## Zyg11a Protein zyg-11 homolog A in Mus musculus

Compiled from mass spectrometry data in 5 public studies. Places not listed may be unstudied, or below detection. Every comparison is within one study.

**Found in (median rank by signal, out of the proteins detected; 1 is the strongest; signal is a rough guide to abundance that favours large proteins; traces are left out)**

spermatogonia [#3500 of 7300 (1 study)]
spermatocytes [#4200 of 7000 (1 study)]
testis [#5700 of 8400 (3 studies, 3900 to 6800)]

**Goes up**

mTOR inhibitor (5 days) vs normal E4.5 [single pre-implantation mouse embryos]: 2.6-fold (n=4)

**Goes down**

early pachytene vs zygotene spermatocytes [sorted male germ cells from mouse testis]: 2.1-fold (n=3)